== knl-3 Kinetochore NuLl in Caenorhabditis elegans [O76406] ==

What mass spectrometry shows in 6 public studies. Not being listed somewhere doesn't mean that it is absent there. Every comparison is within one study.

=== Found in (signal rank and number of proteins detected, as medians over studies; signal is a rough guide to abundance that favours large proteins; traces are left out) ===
- whole organism | no. 2700 of 4800 (2 studies, 2100 to 3300)
- whole animal | no. 3200 of 6000 (1 study)
- young adult | no. 3100 of 5400 (1 study)

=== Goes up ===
- whole adult C. elegans worms | day 5 vs day 1 of adulthood, wild type | 2.1-fold (n=4)
- whole adult C. elegans worms | day 15 vs day 1 of adulthood, wild type | 1.7-fold (n=4)
- whole adult Caenorhabditis elegans worms fed E. coli HT115 | adult day 12 vs adult day 2, both control RNAi | 1.5-fold (n=5)

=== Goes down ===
- whole adult Caenorhabditis elegans worms fed E. coli HT115 | tif-1A RNAi vs control RNAi at adult day 12 | 1.6-fold (n=5)